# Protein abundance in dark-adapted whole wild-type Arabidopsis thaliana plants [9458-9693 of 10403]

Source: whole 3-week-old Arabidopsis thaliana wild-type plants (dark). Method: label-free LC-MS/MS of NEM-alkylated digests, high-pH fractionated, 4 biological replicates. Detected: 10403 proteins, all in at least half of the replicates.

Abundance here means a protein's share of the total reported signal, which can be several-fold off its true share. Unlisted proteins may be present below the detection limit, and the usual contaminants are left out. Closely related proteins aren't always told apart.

Methylesterase 8 (MES8): 1.2 ppm; Protein RRP6-like 3 (RRP6L3): 1.2 ppm; Late embryogenesis abundant (LEA) hydroxyproline-rich glycoprotein family (At2g46150): 1.2 ppm; Oxidoreductase, 2OG-Fe(II) oxygenase family protein (ALKBH9C): 1.2 ppm; CW7 (CW7): 1.2 ppm; Probable protein phosphatase 2C 9 (At1g22280): 1.2 ppm; Aquaporin SIP1-1 (SIP1-1): 1.2 ppm; Abscisic acid responsive elements-binding factor 2 (ABF2): 1.2 ppm; ABC transporter G family member 38 (ABCG38): 1.2 ppm; PHD finger protein ALFIN-LIKE 1 (AL1): 1.2 ppm; NAD(P)-binding Rossmann-fold superfamily protein (MRG7.17): 1.2 ppm; Ribulose bisphosphate carboxylase large chain, catalytic domain-containing protein (At2g07732): 1.2 ppm; Core-2/I-branching beta-1,6-N-acetylglucosaminyltransferase family protein (At1g03520): 1.2 ppm; Transmembrane protein, putative (DUF247) (At2g36430): 1.2 ppm; SKU5 similar 3 (SKS3): 1.2 ppm; Probable disease resistance protein At5g63020 (At5g63020): 1.2 ppm; RNA polymerase Rpb7 N-terminal domain-containing protein (NRPC7): 1.2 ppm; RNA/RNP complex-1-interacting phosphatase (At3g52070): 1.2 ppm; Malonyl-CoA:anthocyanidin 5-O-glucoside-6''-O-malonyltransferase (5MAT): 1.2 ppm; Disease resistance protein LAZ5 (LAZ5): 1.2 ppm; Glycine-rich RNA-binding protein, putative (AT5G19960): 1.2 ppm; Galactoside 2-alpha-L-fucosyltransferase (FUT1): 1.2 ppm; Kinesin-like protein KIN-10B (KIN10B): 1.2 ppm; Autophagy-related protein (ATG8D): 1.2 ppm.
Alcohol dehydrogenase-like protein (At3g26760): 1.2 ppm; AFG1-like ATPase family protein (At2g25530): 1.2 ppm; strictosidine synthase (At1g74010): 1.2 ppm; Carbonic anhydrase (BCA6): 1.2 ppm; At5g37070 (MJG14.7): 1.2 ppm; Polyketide cyclase/dehydrase/lipid transport superfamily protein (MHF15.4): 1.2 ppm; FAD synthetase 1, chloroplastic (RIBF1): 1.2 ppm; At4g26660 (At4g26660): 1.2 ppm; Derlin-2.2 (DER2.2): 1.2 ppm; Protein phosphatase 2C family protein (At1g79630): 1.2 ppm; RUN/FYVE domain protein (AT1G27850): 1.2 ppm; Transmembrane protein (DUF616) (At4g09630): 1.2 ppm; Probable metal-nicotianamine transporter YSL8 (YSL8): 1.2 ppm; Protein PELOTA 1 (PEL1): 1.2 ppm; S-adenosyl-L-methionine-dependent methyltransferases superfamily protein (At1g08125): 1.2 ppm; COX assembly mitochondrial protein (At5g16060/F1N13_200): 1.2 ppm; Transcription repressor OFP2 (OFP2): 1.2 ppm; Mechanosensitive ion channel protein 2, chloroplastic (MSL2): 1.2 ppm; C18orf8 (At3g12010): 1.2 ppm; 2-carboxy-1,4-naphthoquinone phytyltransferase, chloroplastic (ABC4): 1.2 ppm; Tetratricopeptide repeat (TPR)-like superfamily protein (At1g15290): 1.2 ppm; Transcription factor PIF5 (PIF5): 1.2 ppm; Putative FBD-associated F-box protein At1g78730 (At1g78730): 1.2 ppm; PRA1 family protein A1 (PRA1A1): 1.2 ppm.
Expressed protein (AT2G27590): 1.2 ppm; Alpha/beta-Hydrolases superfamily protein (MHK10.17): 1.2 ppm; DEAD box RNA helicase family protein (RH46): 1.1 ppm; Oligopeptide transporter 4 (OPT4): 1.1 ppm; Homeobox-leucine zipper protein PROTODERMAL FACTOR 2 (PDF2): 1.1 ppm; Ubiquitin carboxyl-terminal hydrolase 25 (UBP25): 1.1 ppm; Tetratricopeptide repeat (TPR)-like superfamily protein (At2g33680): 1.1 ppm; Ubiquitin carboxyl-terminal hydrolase (UBP7): 1.1 ppm; AT1G22750 protein (At1g22750): 1.1 ppm; Armadillo repeat only 3 (ARO3): 1.1 ppm; Alpha,alpha-trehalose-phosphate synthase [UDP-forming] 6 (TPS6): 1.1 ppm; Ras-related protein RABH1d (RABH1D): 1.1 ppm; Probable WRKY transcription factor 32 (WRKY32): 1.1 ppm; Anthranilate synthase beta subunit 2, chloroplastic (ASB2): 1.1 ppm; GTP diphosphokinase (CRSH): 1.1 ppm; Probable receptor-like protein kinase At5g61350 (At5g61350): 1.1 ppm; Protein NETWORKED 1C (NET1C): 1.1 ppm; Probable folate-biopterin transporter 5 (At5g25040): 1.1 ppm; Putative DEAD-box ATP-dependent RNA helicase 43 (RH43): 1.1 ppm; Protein MIZU-KUSSEI 1-like (At2g37880): 1.1 ppm; At3g12510 (T2E22.17): 1.1 ppm; Zinc finger protein BRUTUS (BTS): 1.1 ppm; RNA-binding KH domain-containing protein (At3g32940): 1.1 ppm; AT4G01090 protein (At4g01090): 1.1 ppm.
tRNA pseudouridine(55) synthase (At1g20410): 1.1 ppm; Beta-glucosidase 20 (BGLU20): 1.1 ppm; Probable F-box protein At1g65740 (At1g65740): 1.1 ppm; Calcium-dependent protein kinase 23 (CPK23): 1.1 ppm; ARM repeat superfamily protein (AT1G12930): 1.1 ppm; 2-oxoglutarate (2OG) and Fe(II)-dependent oxygenase superfamily protein (At4g13400): 1.1 ppm; DEAD-box ATP-dependent RNA helicase 25 (RH25): 1.1 ppm; glucose-6-phosphate 1-epimerase (At5g14500): 1.1 ppm; Derlin-2.1 (DER2.1): 1.1 ppm; 2-oxoglutarate (2OG) and Fe(II)-dependent oxygenase superfamily protein (At3g46490): 1.1 ppm; Mitochondrial intermediate peptidase, mitochondrial (OCT1): 1.1 ppm; Serine/threonine-protein kinase Nek1 (NEK1): 1.1 ppm; AAR2 protein family (At1g66510): 1.1 ppm; Cytochrome P450 72A11 (CYP72A11): 1.1 ppm; Pyridoxal-phosphate-dependent serine hydroxymethyltransferase, putative (DUF632) (APSR1): 1.1 ppm; Heavy metal transport/detoxification superfamily protein (HIPP3): 1.1 ppm; Ubiquitin system component Cue (At1g80040): 1.1 ppm; DDB1- and CUL4-associated factor 13 (AT4G28450): 1.1 ppm; Sm-like protein LSM1A (LSM1A): 1.1 ppm; Rab GTPase-like A5A protein (RABA5E): 1.1 ppm; Threonylcarbamoyladenosine tRNA methylthiotransferase (AT1G72090): 1.1 ppm; S-protein homolog 1 (SPH1): 1.1 ppm; Non-lysosomal glucosylceramidase (At5g49900): 1.1 ppm; Disease resistance protein (TIR-NBS-LRR class) family (At4g19520): 1.1 ppm.
Thylakoid lumenal P17.1 protein (T15B3_160): 1.1 ppm; Zinc metalloproteinase-like protein (MXH1.3): 1.1 ppm; Protein NRT1/ PTR FAMILY 6.4 (NPF6.4): 1.1 ppm; DNA helicase (XPB2): 1.1 ppm; Berberine bridge enzyme-like 10 (At1g30720): 1.1 ppm; AT3g61200/T20K12_100 (T20K12.100): 1.1 ppm; Cell division control protein 48 homolog B (CDC48B): 1.1 ppm; Pentatricopeptide repeat-containing protein At5g55740, chloroplastic (CRR21): 1.1 ppm; Mannan endo-1,4-beta-mannosidase 2 (MAN2): 1.1 ppm; Cytochrome P450 71B11 (CYP71B11): 1.1 ppm; Probable galacturonosyltransferase 5 (GAUT5): 1.1 ppm; Calcineurin-like metallo-phosphoesterase superfamily protein (AT4G11800): 1.1 ppm; Probable sphingolipid transporter spinster homolog 1 (At5g65687): 1.1 ppm; AT1G19000 protein (At1g19000): 1.1 ppm; Carbon-sulfur lyase (At5g16940/F2K13_90): 1.1 ppm; D-alanine-D-alanine ligase family (At3g08840): 1.1 ppm; Heat shock 70 kDa protein 5 (HSP70-5): 1.1 ppm; Serine/threonine-protein phosphatase PP1 isozyme 5 (TOPP5): 1.1 ppm; AT5g12260/MXC9_22 (MXC9.22): 1.1 ppm; KH domain-containing protein (At4g10070): 1.1 ppm; Alba DNA/RNA-binding protein (DAN1): 1.1 ppm; MAPK/ERK kinase kinase 3 (MEKK3): 1.1 ppm; Caldesmon-like protein (At4g25070): 1.1 ppm; Global transcription factor group E8 (GTE8): 1.1 ppm.
TRAF-like family protein (A_TM018A10.12): 1.1 ppm; Indole-3-acetic acid-amido synthetase GH3.4 (GH3.4): 1.1 ppm; Putative non-LTR reverse transcriptase (F11F8_9): 1.1 ppm; Related to AP2.7 (RAP27): 1.1 ppm; Basic helix-loop-helix (BHLH) DNA-binding superfamily protein (At3g20640): 1.1 ppm; Calmodulin-binding transcription activator 4 (CAMTA4): 1.1 ppm; Calcium-binding EF hand family protein (At1g03960): 1.1 ppm; Probable acyl-activating enzyme 5, peroxisomal (AAE5): 1 ppm; Probable E3 ubiquitin ligase SUD1 (SUD1): 1 ppm; YDG domain-containing protein At5g47160 (At5g47160): 1 ppm; 3-ketoacyl-CoA synthase (KCS3): 1 ppm; Actin-related protein 6 (ARP6): 1 ppm; Lysophospholipid acyltransferase 1 (LPCAT1): 1 ppm; P-loop containing nucleoside triphosphate hydrolases superfamily protein (SDE3): 1 ppm; Protein kinase superfamily protein (At4g01330): 1 ppm; Histidine-containing phosphotransfer protein (At4g04402): 1 ppm; Myb family transcription factor EFM (EFM): 1 ppm; Serine carboxypeptidase-like 7 (SCPL7): 1 ppm; Eukaryotic translation initiation factor 3 subunit I (At2g46290): 1 ppm; Toxin_10 domain-containing protein (At1g13470): 1 ppm; Protein farnesyltransferase subunit beta (ERA1): 1 ppm; Pyruvate decarboxylase 4 (PDC4): 1 ppm; Glutaredoxin-C3 (GRXC3): 1 ppm; Phosphoenolpyruvate carboxylase family protein (At2g43180): 1 ppm.
DNA mismatch repair protein MutS, type 2 (At1g65070): 1 ppm; Adenylyl cyclase (At3g21465): 1 ppm; MAK10 homologue (MAK10): 1 ppm; Ribosomal L18p/L5e family protein (HES): 1 ppm; Flotillin-like protein 2 (FLOT2): 1 ppm; Beta-glucosidase 21 (BGLU21): 1 ppm; HSP20-like chaperones superfamily protein (F13M14.3): 1 ppm; S-domain-1 29 (SD1-29): 1 ppm; At4g09200 (At4g09200): 1 ppm; At3g16350 (At3g16350): 1 ppm; Serine/threonine-protein kinase STY17 (STY17): 0.99 ppm; ABC transporter B family member 20 (ABCB20): 0.99 ppm; At2g20560/T13C7.15 (DNAJ): 0.99 ppm; Ubiquitin conjugating enzyme 9 (UBC9): 0.99 ppm; Altered inheritance of mitochondria protein 24, mitochondrial (PAWH1): 0.99 ppm; ARM repeat superfamily protein (At4g30990): 0.99 ppm; Pyruvate, phosphate dikinase regulatory protein 2 (RP2): 0.99 ppm; Probable inactive purple acid phosphatase 28 (PAP28): 0.98 ppm; T-box transcription factor, putative (DUF863) (At1g69360): 0.98 ppm; ABC transporter B family member 4 (ABCB4): 0.98 ppm; Protein TRANSPARENT TESTA 9 (TT9): 0.98 ppm; SPla/RYanodine receptor (SPRY) domain-containing protein (AT4G09330): 0.98 ppm; Folate synthesis bifunctional protein (CytHPPK/DHPS): 0.98 ppm; Histidine kinase 3 (AHK3): 0.98 ppm.
Mitochondrial import inner membrane translocase subunit TIM17-3 (TIM17-3): 0.97 ppm; S-adenosyl-L-methionine-dependent methyltransferases superfamily protein (At2g32160): 0.97 ppm; Protein YIP (AT2G36300): 0.97 ppm; DUF868 family protein, putative (DUF868) (At2g36470): 0.97 ppm; At3g09570 (F11F8_41): 0.96 ppm; Regulator of Vps4 activity in the MVB pathway protein (At4g35730): 0.96 ppm; Protein kinase ATN1-like protein (T3A5.100): 0.96 ppm; Endonuclease or glycosyl hydrolase (T17J13.170): 0.96 ppm; PLAC8 family protein (F9F8.20): 0.96 ppm; BAG family molecular chaperone regulator 2 (BAG2): 0.96 ppm; Transmembrane 9 superfamily member 4 (TMN4): 0.96 ppm; Transcription factor HHO2 (HHO2): 0.96 ppm; DNA helicase ROCK-N-ROLLERS (RCK): 0.96 ppm; Alpha-1,2-mannosyltransferase ALG9 (ALG9): 0.96 ppm; Disease resistance protein (TIR class), putative (At2g03030): 0.96 ppm; Probable 9-cis-epoxycarotenoid dioxygenase NCED5, chloroplastic (NCED5): 0.96 ppm; U-box domain-containing protein 3 (PUB3): 0.95 ppm; LMBR1-like membrane protein (MNA5.1): 0.95 ppm; Leucine-rich repeat family protein (At4g03010): 0.95 ppm; Anaphase-promoting complex subunit 8 (APC8): 0.95 ppm; Plant cysteine oxidase 5 (PCO5): 0.95 ppm; Heat shock 70 kDa protein BIP3 (BIP3): 0.94 ppm; Diacylglycerol O-acyltransferase 2 (DGAT2): 0.94 ppm; Mental retardation GTPase activating protein (At5g16030): 0.94 ppm.
Ras-related protein RABA4c (RABA4C): 0.94 ppm; Pentatricopeptide repeat-containing protein At3g26630, chloroplastic (PCMP-A6): 0.94 ppm; Pyridoxal phosphate (PLP)-dependent transferases superfamily protein (At2g23520): 0.93 ppm; Pectin lyase-like superfamily protein (At3g09540): 0.93 ppm; Vacuolar-sorting receptor 6 (VSR6): 0.93 ppm; Probable ATP-dependent DNA helicase CHR23 (CHR23): 0.93 ppm; At1g56200/F14G9_26 (EMB1303): 0.93 ppm; Emb|CAB86628.1 (MWF20.8): 0.93 ppm; Cytochrome P450, family 86, subfamily C, polypeptide 1 (CYP86C1): 0.93 ppm; Leucine-rich repeat transmembrane protein kinase (At1g56120): 0.93 ppm; Mitogen-activated protein kinase 2 (MPK2): 0.93 ppm; RNA polymerase II C-terminal domain phosphatase-like 3 (CPL3): 0.93 ppm; P-loop containing nucleoside triphosphate hydrolases superfamily protein (At4g28000): 0.92 ppm; AT3g27560/MMJ24_11 (ATN1): 0.92 ppm; Maf-like protein (MJB21.15): 0.92 ppm; DNA polymerase delta small subunit (POLD2): 0.92 ppm; Afadin/alpha-actinin-binding protein (At2g18876): 0.92 ppm; Transmembrane protein (MNF13.19): 0.92 ppm; Glucose-6-phosphate 1-dehydrogenase 3, chloroplastic (G6PD3): 0.92 ppm; Protein transport protein SEC23 G (SEC23G): 0.92 ppm; Vacuolar ATPase assembly integral membrane protein VMA21 homolog (At2g31710): 0.91 ppm; Geranylgeranyl pyrophosphate synthase 6, mitochondrial (GGPP6): 0.91 ppm; Double-stranded DNA binding protein (BIN4): 0.91 ppm; Glycosyltransferase (At1g73740): 0.91 ppm.
ADP-ribosylation factor (ADP-ribosylation): 0.91 ppm; Transducin/WD40 repeat-like superfamily protein (At4g35140): 0.91 ppm; Tetratricopeptide repeat (TPR)-like superfamily protein (APPR6): 0.9 ppm; Jagunal-like protein (At5g51510/K17N15_6): 0.9 ppm; At2g24400 (SAUR38): 0.9 ppm; Rac-like GTP-binding protein ARAC10 (ARAC10): 0.89 ppm; Homeobox-leucine zipper protein MERISTEM L1 (ATML1): 0.89 ppm; DDT domain-containing protein (MAH20.19): 0.89 ppm; DNA-directed RNA polymerases IV and V subunit 2 (NRPD2): 0.89 ppm; Leucine-rich repeat protein 2 (LRR2): 0.89 ppm; 3-ketoacyl-CoA synthase 5 (KCS5): 0.89 ppm; Vicilin-like seed storage protein At3g22640 (PAP85): 0.89 ppm; Probable purine permease 18 (PUP18): 0.89 ppm; AT4g19390/T5K18_170 (At4g19390): 0.88 ppm; Brefeldin A-inhibited guanine nucleotide-exchange protein 1 (BIG1): 0.88 ppm; Lung seven transmembrane receptor family protein (At1g72480): 0.88 ppm; Transmembrane protein (T5E8_70): 0.88 ppm; Chaperone DnaJ-domain superfamily protein (At3g14200): 0.87 ppm; Pentatricopeptide (PPR) repeat-containing protein (EMB2279): 0.87 ppm; Calcium-dependent lipid-binding (CaLB domain) family protein (At2g40815): 0.87 ppm.